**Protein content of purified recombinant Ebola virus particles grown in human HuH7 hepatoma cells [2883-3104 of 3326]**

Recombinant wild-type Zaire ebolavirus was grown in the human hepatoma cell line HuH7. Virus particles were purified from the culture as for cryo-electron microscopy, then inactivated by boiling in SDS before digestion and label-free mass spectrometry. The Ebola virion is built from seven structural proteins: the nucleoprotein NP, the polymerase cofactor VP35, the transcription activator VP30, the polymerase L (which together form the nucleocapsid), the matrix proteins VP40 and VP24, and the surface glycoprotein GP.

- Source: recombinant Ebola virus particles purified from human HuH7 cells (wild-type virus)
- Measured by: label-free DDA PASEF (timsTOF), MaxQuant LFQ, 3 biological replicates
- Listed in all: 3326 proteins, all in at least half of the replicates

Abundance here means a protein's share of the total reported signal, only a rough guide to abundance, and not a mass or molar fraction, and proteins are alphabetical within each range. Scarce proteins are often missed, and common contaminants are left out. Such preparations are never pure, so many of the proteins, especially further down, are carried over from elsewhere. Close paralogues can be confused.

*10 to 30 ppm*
- ABCC1 – Multidrug resistance-associated protein 1 [P33527] — known location: cell membrane and basolateral cell membrane
- ACOT8 – Acyl-coenzyme A thioesterase 8 [O14734] — known location: peroxisome
- ADK – Adenosine kinase [P55263] — known location: nucleus and cytoplasm
- ADNP – Activity-dependent neuroprotector homeobox protein [Q9H2P0] — known location: nucleus and chromosome
- AFG2B – ATPase family gene 2 protein homolog B [Q9BVQ7] — known location: cytoplasm and cytoskeleton
- AHCTF1 – Protein ELYS [Q8WYP5] — known location: cytoplasm and nucleus
- ANKRD52 – Serine/threonine-protein phosphatase 6 regulatory ankyrin repeat subunit C [Q8NB46]
- ANKZF1 – tRNA endonuclease ANKZF1 [Q9H8Y5] — known location: cytoplasm
- APEH – Acylamino-acid-releasing enzyme [P13798] — known location: cytoplasm
- APLP2 – Amyloid beta precursor like protein 2 [Q06481] — known location: cell membrane and nucleus
- ARHGAP12 – Rho GTPase-activating protein 12 [Q8IWW6]
- ARHGEF7 – Rho guanine nucleotide exchange factor 7 [Q14155] — known location: cell junction and focal adhesion
- ARL2 – ADP-ribosylation factor-like protein 2 [P36404] — known location: mitochondrion and cytoplasm
- ARMT1 – Damage-control phosphatase ARMT1 [Q9H993]
- ARVCF – Splicing regulator ARVCF [O00192] — known location: cell junction and adherens junction
- ATE1 – Arginyl-tRNA--protein transferase 1 [O95260] — known location: nucleus and cytoplasm
- ATG16L1 – Autophagy-related protein 16-1 [Q676U5] — known location: cytoplasm and preautophagosomal structure membrane
- ATG4A – Cysteine protease ATG4A [Q8WYN0] — known location: cytoplasm
- ATP6AP2 – Renin receptor [O75787] — known location: endoplasmic reticulum and lysosome
- BAIAP2 – BAR/IMD domain-containing adapter protein 2 [Q9UQB8] — known location: cytoplasm and membrane
- BLVRA – Biliverdin reductase A [P53004] — known location: cytoplasm and cytosol
- BPNT1 – 3'(2'),5'-bisphosphate nucleotidase 1 [O95861]
- BUB1B – Mitotic checkpoint serine/threonine-protein kinase BUB1 beta [O60566] — known location: cytoplasm and nucleus
- BUD31 – Protein BUD31 homolog [P41223] — known location: nucleus
- C2CD5 – C2 domain-containing protein 5 [Q86YS7] — known location: cytoplasmic vesicle membrane and cytoplasm
- CAPNS1 – Calpain small subunit 1 [P04632] — known location: cytoplasm and cell membrane
- CASP6 – Caspase-6 [P55212] — known location: cytoplasm and nucleus
- CCDC93 – Coiled-coil domain-containing protein 93 [Q567U6] — known location: early endosome
- CD58 – Lymphocyte function-associated antigen 3 [P19256] — known location: cell membrane
- CDC16 – Cell division cycle protein 16 homolog [Q13042] — known location: cytoplasm and cytoskeleton
- CDC40 – Pre-mRNA-processing factor 17 [O60508] — known location: nucleus
- CDK6 – Cyclin-dependent kinase 6 [Q00534] — known location: cytoplasm and nucleus
- CETN2 – Centrin-2 [P41208] — known location: cytoplasm and cytoskeleton
- CHORDC1 – Cysteine and histidine-rich domain-containing protein 1 [Q9UHD1]
- CHUK – Inhibitor of nuclear factor kappa-B kinase subunit alpha [O15111] — known location: cytoplasm and nucleus
- CIAO1 – Probable cytosolic iron-sulfur protein assembly protein CIAO1 [O76071] — known location: cytoplasm
- CIAO2B – Cytosolic iron-sulfur assembly component 2B [Q9Y3D0] — known location: nucleus and cytoplasm
- CIB1 – Calcium and integrin-binding protein 1 [Q99828] — known location: membrane and cell membrane
- COBLL1 – Cordon-bleu protein-like 1 [Q53SF7]
- COMMD4 – COMM domain-containing protein 4 [Q9H0A8] — known location: cytoplasm and nucleus
- CPEB4 – Cytoplasmic polyadenylation element-binding protein 4 [Q17RY0] — known location: cytoplasm and cell projection
- CTNNAL1 – Alpha-catulin [Q9UBT7] — known location: cytoplasm and cytoskeleton
- CUL1 – Cullin-1 [Q13616]
- CUL5 – Cullin-5 [Q93034] — known location: nucleus
- CUL7 – Cullin-7 [Q14999] — known location: cytoplasm and cytoskeleton
- CWF19L1 – CWF19-like protein 1 [Q69YN2]
- CYB5A – Cytochrome b5 [P00167] — known location: endoplasmic reticulum and microsome membrane
- CYLD – Ubiquitin carboxyl-terminal hydrolase CYLD [Q9NQC7] — known location: cytoplasm and perinuclear region
- DCAF4L2 – DDB1- and CUL4-associated factor 4-like protein 2 [Q8NA75]
- DDT/DDTL – D-dopachrome decarboxylase [P30046] — known location: cytoplasm
- DECR2 – Peroxisomal 2,4-dienoyl-CoA reductase [(3E)-enoyl-CoA-producing] [Q9NUI1] — known location: peroxisome
- DHX40 – Probable ATP-dependent RNA helicase DHX40 [Q8IX18]
- DHX57 – Putative ATP-dependent RNA helicase DHX57 [Q6P158]
- DIAPH3 – Protein diaphanous homolog 3 [Q9NSV4] — known location: cytoplasm and nucleus
- DLGAP4 – Disks large-associated protein 4 [Q9Y2H0] — known location: membrane
- DNAJB5 – DnaJ homolog subfamily B member 5 [O75953]
- DNM3 – Dynamin-3 [Q9UQ16] — known location: cytoplasm and cytoskeleton
- DYNC1LI2 – Cytoplasmic dynein 1 light intermediate chain 2 [O43237] — known location: cytoplasm and cytoskeleton
- DYRK1A – Dual specificity tyrosine-phosphorylation-regulated kinase 1A [Q13627] — known location: nucleus
- EIF4G3 – Eukaryotic translation initiation factor 4 gamma 3 [O43432]
- ELP2 – Elongator complex protein 2 [Q6IA86] — known location: cytoplasm and nucleus
- EPS15 – Epidermal growth factor receptor substrate 15 [P42566] — known location: cytoplasm and cell membrane
- ERBB2 – Receptor tyrosine-protein kinase erbB-2 [P04626] — known location: cell membrane and cell projection
- ERLEC1 – Endoplasmic reticulum lectin 1 [Q96DZ1] — known location: endoplasmic reticulum
- EXT2 – Exostosin-2 [Q93063] — known location: Golgi and endoplasmic reticulum
- FERMT3 – Fermitin family homolog 3 [Q86UX7] — known location: cell projection and podosome
- GAN – Gigaxonin [Q9H2C0] — known location: cytoplasm and cytoskeleton
- GCDH – Glutaryl-CoA dehydrogenase, mitochondrial [Q92947] — known location: mitochondrion
- GGA3 – ADP-ribosylation factor-binding protein GGA3 [Q9NZ52] — known location: Golgi and endosome membrane
- GLYR1 – Cytokine-like nuclear factor N-PAC [Q49A26] — known location: nucleus and chromosome
- GPN3 – GPN-loop GTPase 3 [Q9UHW5]
- GSS – Glutathione synthetase [P48637]
- GSTM2 – Glutathione S-transferase Mu 2 [P28161] — known location: cytoplasm
- HAUS4 – HAUS augmin-like complex subunit 4 [Q9H6D7] — known location: cytoplasm and cytoskeleton
- HAUS6 – HAUS augmin-like complex subunit 6 [Q7Z4H7] — known location: cytoplasm and cytoskeleton
- HEATR5A – HEAT repeat-containing protein 5A [Q86XA9]
- HGH1 – Protein HGH1 homolog [Q9BTY7]
- HLTF – Helicase-like transcription factor [Q14527] — known location: cytoplasm and nucleus
- HOOK1 – Protein Hook homolog 1 [Q9UJC3] — known location: cytoplasm and cytoskeleton
- IGF2R – Cation-independent mannose-6-phosphate receptor [P11717] — known location: Golgi and endosome membrane
- ILKAP – Integrin-linked kinase-associated serine/threonine phosphatase 2C [Q9H0C8] — known location: cytoplasm
- IPO11 – Importin-11 [Q9UI26] — known location: cytoplasm and nucleus
- IRF2BP2 – Interferon regulatory factor 2-binding protein 2 [Q7Z5L9] — known location: cytoplasm and nucleus
- IVNS1ABP – Influenza virus NS1A-binding protein [Q9Y6Y0] — known location: cytoplasm and cytoskeleton
- KDM3B – Lysine-specific demethylase 3B [Q7LBC6] — known location: nucleus
- KIFC1 – Kinesin-like protein KIFC1 [Q9BW19] — known location: nucleus and cytoplasm
- KLHL7 – Kelch-like protein 7 [Q8IXQ5] — known location: nucleus and cytoplasm
- LCLAT1 – Lysocardiolipin acyltransferase 1 [Q6UWP7] — known location: endoplasmic reticulum
- LRCH4 – Leucine-rich repeat and calponin homology domain-containing protein 4 [O75427] — known location: cell membrane
- LRSAM1 – E3 ubiquitin-protein ligase LRSAM1 [Q6UWE0] — known location: cytoplasm
- MAP1A – Microtubule-associated protein 1A [P78559] — known location: cytoplasm and cytoskeleton
- MAP1S – Microtubule-associated protein 1S [Q66K74] — known location: nucleus and cytoplasm
- MAPK14 – Mitogen-activated protein kinase 14 [Q16539] — known location: cytoplasm and nucleus
- MAT2B – Methionine adenosyltransferase 2 subunit beta [Q9NZL9]
- MAVS – Mitochondrial antiviral-signaling protein [Q7Z434] — known location: mitochondrion and peroxisome
- MCCC1 – Methylcrotonoyl-CoA carboxylase subunit alpha, mitochondrial [Q96RQ3] — known location: mitochondrion
- ME1 – NADP-dependent malic enzyme [P48163] — known location: cytoplasm
- METTL2B – tRNA N(3)-cytidine methyltransferase METTL2B [Q6P1Q9] — known location: cytoplasm
- MMP15 – Matrix metalloproteinase-15 [P51511] — known location: membrane
- MOB1A/MOB1B – MOB kinase activator 1A [Q9H8S9]
- MRPL45 – Large ribosomal subunit protein mL45 [Q9BRJ2] — known location: mitochondrion
- MRPS35 – Small ribosomal subunit protein mS35 [P82673] — known location: mitochondrion
- MYD88 – Myeloid differentiation primary response protein MyD88 [Q99836] — known location: cytoplasm and nucleus
- MYOF – Myoferlin [Q9NZM1] — known location: cell membrane and nucleus
- N4BP1 – NEDD4-binding protein 1 [O75113] — known location: cytoplasm and cytosol
- NBAS – NBAS subunit of NRZ tethering complex [A2RRP1] — known location: cytoplasm and endoplasmic reticulum
- NDUFA9 – NADH dehydrogenase [ubiquinone] 1 alpha subcomplex subunit 9, mitochondrial [Q16795] — known location: mitochondrion
- NGEF – Ephexin-1 [Q8N5V2] — known location: cytoplasm and membrane
- NLN – Neurolysin, mitochondrial [Q9BYT8] — known location: mitochondrion and cytoplasm
- NOL10 – Nucleolar protein 10 [Q9BSC4] — known location: nucleus and nucleolus
- NOP14 – Nucleolar protein 14 [P78316] — known location: nucleus and nucleolus
- NOSTRIN – Nostrin [Q8IVI9] — known location: cell membrane and cytoplasmic vesicle
- NRDC – Nardilysin [O43847] — known location: mitochondrion and cell projection
- NUP153 – Nuclear pore complex protein Nup153 [P49790] — known location: nucleus and nuclear pore complex
- OPA1 – Dynamin-like GTPase OPA1, mitochondrial [O60313] — known location: mitochondrion
- OS9 – Protein OS-9 [Q13438] — known location: endoplasmic reticulum
- OSBPL11 – Oxysterol-binding protein-related protein 11 [Q9BXB4] — known location: late endosome membrane and Golgi
- PAFAH1B2 – Platelet-activating factor acetylhydrolase IB subunit alpha2 [P68402] — known location: cytoplasm
- PANK4 – 4'-phosphopantetheine phosphatase [Q9NVE7] — known location: cytoplasm
- PARVA – Alpha-parvin [Q9NVD7] — known location: cell junction and focal adhesion
- PBRM1 – Protein polybromo-1 [Q86U86] — known location: nucleus
- PDE12 – 2',5'-phosphodiesterase 12 [Q6L8Q7] — known location: mitochondrion
- PGLS – 6-phosphogluconolactonase [O95336] — known location: cytoplasm
- PHACTR4 – Phosphatase and actin regulator 4 [Q8IZ21] — known location: cytoplasm and cell projection
- PHKA2 – Phosphorylase b kinase regulatory subunit alpha, liver isoform [P46019] — known location: cell membrane
- PHKB – Phosphorylase b kinase regulatory subunit beta [Q93100] — known location: cell membrane
- PIK3R4 – Phosphoinositide 3-kinase regulatory subunit 4 [Q99570] — known location: late endosome and cytoplasmic vesicle
- PIP4K2B – Phosphatidylinositol 5-phosphate 4-kinase type-2 beta [P78356] — known location: endoplasmic reticulum and cell membrane
- PKP4 – Plakophilin-4 [Q99569] — known location: cell junction and desmosome
- PLPBP – Pyridoxal phosphate homeostasis protein [O94903]
- PLRG1 – Pleiotropic regulator 1 [O43660] — known location: nucleus
- POLR1E – DNA-directed RNA polymerase I subunit RPA49 [Q9GZS1] — known location: nucleus and nucleolus
- POLR2J/POLR2J3/POLR2J2 – DNA-directed RNA polymerase II subunit RPB11-a [P52435] — known location: nucleus
- POLR3D – DNA-directed RNA polymerase III subunit RPC4 [P05423] — known location: nucleus
- POLR3F – DNA-directed RNA polymerase III subunit RPC6 [Q9H1D9] — known location: nucleus
- PPP1R10 – Serine/threonine-protein phosphatase 1 regulatory subunit 10 [Q96QC0] — known location: nucleus and chromosome
- PSME2 – Proteasome activator complex subunit 2 [Q9UL46]
- PTK2 – Focal adhesion kinase 1 [Q05397] — known location: cell junction and focal adhesion
- PUS7 – Pseudouridylate synthase 7 homolog [Q96PZ0] — known location: nucleus
- RAB2B – Ras-related protein Rab-2B [Q8WUD1] — known location: cell membrane and endoplasmic reticulum
- RABGEF1 – Rab5 GDP/GTP exchange factor [Q9UJ41] — known location: cytoplasm and early endosome
- RANBP10 – Ran-binding protein 10 [Q6VN20] — known location: cytoplasm and cytosol
- RAPGEF2 – Rap guanine nucleotide exchange factor 2 [Q9Y4G8] — known location: cytoplasm and perinuclear region
- RASAL2 – Ras GTPase-activating protein nGAP [Q9UJF2]
- RBBP5 – Retinoblastoma-binding protein 5 [Q15291] — known location: nucleus
- REPS1 – RalBP1-associated Eps domain-containing protein 1 [Q96D71] — known location: membrane and clathrin-coated pit
- RIF1 – Telomere-associated protein RIF1 [Q5UIP0] — known location: nucleus and chromosome
- RINT1 – RAD50-interacting protein 1 [Q6NUQ1] — known location: cytoplasm and endoplasmic reticulum
- RNASEH2B – Ribonuclease H2 subunit B [Q5TBB1] — known location: nucleus
- RNF114 – E3 ubiquitin-protein ligase RNF114 [Q9Y508] — known location: cytoplasm and nucleus
- RPS6KA1 – Ribosomal protein S6 kinase alpha-1 [Q15418] — known location: nucleus and cytoplasm
- RPTOR – Regulatory-associated protein of mTOR [Q8N122] — known location: lysosome and cytoplasm
- RRAGC/RRAGD – Ras-related GTP-binding protein C [Q9HB90] — known location: cytoplasm and nucleus
- SAE1 – SUMO-activating enzyme subunit 1 [Q9UBE0] — known location: nucleus
- SAMHD1 – Deoxynucleoside triphosphate triphosphohydrolase SAMHD1 [Q9Y3Z3] — known location: nucleus and chromosome
- SERPINE2 – Glia-derived nexin [P07093] — known location: secreted and extracellular space
- SH3TC1 – SH3 domain and tetratricopeptide repeat-containing protein 1 [Q8TE82]
- SLC25A4 – ADP/ATP translocase 1 [P12235] — known location: mitochondrion and membrane
- SMG1 – Serine/threonine-protein kinase SMG1 [Q96Q15] — known location: nucleus and cytoplasm
- SNX17 – Sorting nexin-17 [Q15036] — known location: cytoplasm and early endosome
- SP1 – Transcription factor Sp1 [P08047] — known location: nucleus and cytoplasm
- SPOCK2 – Testican-2 [Q92563] — known location: secreted and extracellular space
- SRGAP2/SRGAP2B/SRGAP2C – SLIT-ROBO Rho GTPase-activating protein 2 [O75044] — known location: cell membrane and cell projection
- STAT2 – Signal transducer and activator of transcription 2 [P52630] — known location: cytoplasm and nucleus
- STRIP1 – Striatin-interacting protein 1 [Q5VSL9] — known location: cytoplasm
- SYT2 – Synaptotagmin-2 [Q8N9I0] — known location: cytoplasmic vesicle and secretory vesicle
- TAX1BP1 – Tax1-binding protein 1 [Q86VP1] — known location: cytoplasm and mitochondrion
- TBC1D13 – TBC1 domain family member 13 [Q9NVG8] — known location: membrane and cytoplasm
- TBCD – Tubulin-specific chaperone D [Q9BTW9] — known location: cell junction and tight junction
- THADA – tRNA (32-2'-O)-methyltransferase regulator THADA [Q6YHU6]
- THYN1 – Thymocyte nuclear protein 1 [Q9P016] — known location: nucleus
- TOP3A – DNA topoisomerase 3-alpha [Q13472] — known location: mitochondrion
- TOR1B – Torsin-1B [O14657] — known location: endoplasmic reticulum and nucleus
- TPD52L2 – Tumor protein D54 [O43399]
- TPM2/TPM1 – Tropomyosin beta chain [P07951] — known location: cytoplasm and cytoskeleton
- TPP1 – Tripeptidyl-peptidase 1 [O14773] — known location: lysosome and melanosome
- TPST1 – Protein-tyrosine sulfotransferase 1 [O60507] — known location: Golgi
- TRIM24 – Transcription intermediary factor 1-alpha [O15164] — known location: nucleus and cytoplasm
- TRIM5 – Tripartite motif-containing protein 5 [Q9C035] — known location: cytoplasm and nucleus
- TRMT11 – tRNA (guanine(10)-N(2))-methyltransferase TRMT11 [Q7Z4G4] — known location: cytoplasm
- TRMT2A – tRNA (uracil-5-)-methyltransferase homolog A [Q8IZ69] — known location: cytoplasm and cytosol
- TRMT5 – tRNA (guanine(37)-N(1))-methyltransferase [Q32P41] — known location: mitochondrion and nucleus
- TRUB1 – Pseudouridylate synthase TRUB1 [Q8WWH5] — known location: nucleus and cytoplasm
- TTC38 – Tetratricopeptide repeat protein 38 [Q5R3I4]
- UBFD1 – Ubiquitin domain-containing protein UBFD1 [O14562]
- UBR2 – E3 ubiquitin-protein ligase UBR2 [Q8IWV8] — known location: nucleus and chromosome
- UROD – Uroporphyrinogen decarboxylase [P06132] — known location: cytoplasm and cytosol
- VPS33B – Vacuolar protein sorting-associated protein 33B [Q9H267] — known location: late endosome membrane and lysosome
- VPS39 – Vam6/Vps39-like protein [Q96JC1] — known location: cytoplasm and lysosome
- VPS52 – Vacuolar protein sorting-associated protein 52 homolog [Q8N1B4] — known location: Golgi and endosome membrane
- VPS53 – Vacuolar protein sorting-associated protein 53 homolog [Q5VIR6] — known location: Golgi and endosome membrane
- VTI1B – Vesicle transport through interaction with t-SNAREs homolog 1B [Q9UEU0] — known location: early endosome membrane and late endosome membrane
- WASHC5 – WASH complex subunit 5 [Q12768] — known location: cytoplasm and cytosol
- WBP2 – WW domain-binding protein 2 [Q969T9] — known location: cytoplasm and nucleus
- WDR4 – tRNA (guanine-N(7)-)-methyltransferase non-catalytic subunit WDR4 [P57081] — known location: nucleus and chromosome
- WDR48 – WD repeat-containing protein 48 [Q8TAF3] — known location: nucleus and cytoplasm
- WDR91 – WD repeat-containing protein 91 [A4D1P6] — known location: early endosome membrane and late endosome membrane
- ZC3H7B – Zinc finger CCCH domain-containing protein 7B [Q9UGR2] — known location: nucleus
- ZCCHC8 – Zinc finger CCHC domain-containing protein 8 [Q6NZY4] — known location: nucleus and nucleoplasm
- ZFR – Zinc finger RNA-binding protein [Q96KR1] — known location: nucleus and cytoplasm

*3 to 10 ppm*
- AAGAB – Alpha- and gamma-adaptin-binding protein p34 [Q6PD74] — known location: cytoplasm and cytosol
- ABL2 – Tyrosine-protein kinase ABL2 [P42684] — known location: cytoplasm and cytoskeleton
- ATM – Serine-protein kinase ATM [Q13315] — known location: nucleus and cytoplasmic vesicle
- C3orf38 – Uncharacterized protein C3orf38 [Q5JPI3]
- CCDC88A – Girdin [Q3V6T2] — known location: cell membrane and cytoplasm
- COMMD3 – COMM domain-containing protein 3 [Q9UBI1] — known location: cytoplasm and nucleus
- DENND10/DENND10P1 – DENN domain-containing protein 10 [Q8TCE6] — known location: late endosome
- FN3KRP – Ketosamine-3-kinase [Q9HA64]
- GALNT7 – N-acetylgalactosaminyltransferase 7 [Q86SF2] — known location: Golgi
- GMPR2 – GMP reductase 2 [Q9P2T1]
- HAUS8 – HAUS augmin-like complex subunit 8 [Q9BT25] — known location: cytoplasm and cytoskeleton
- HUS1 – Checkpoint protein HUS1 [O60921] — known location: nucleus and cytoplasm
- KIFBP – KIF-binding protein [Q96EK5] — known location: cytoplasm and cytoskeleton
- NAALAD2 – N-acetylated-alpha-linked acidic dipeptidase 2 [Q9Y3Q0] — known location: cell membrane
- PI4K2B – Phosphatidylinositol 4-kinase type 2-beta [Q8TCG2] — known location: cytoplasm and cytosol
- RIPOR1 – Rho family-interacting cell polarization regulator 1 [Q6ZS17] — known location: cytoplasm and Golgi
- STK38 – Serine/threonine-protein kinase 38 [Q15208] — known location: nucleus and cytoplasm
- STRN – Striatin [O43815] — known location: cytoplasm and membrane
- TBL1XR1 – F-box-like/WD repeat-containing protein TBL1XR1 [Q9BZK7] — known location: nucleus
- TGFBR3 – Transforming growth factor beta receptor type 3 [Q03167] — known location: cell membrane and secreted
- USP54 – Ubiquitin carboxyl-terminal hydrolase 54 [Q70EL1]
- WDR46 – WD repeat-containing protein 46 [O15213] — known location: nucleus and nucleolus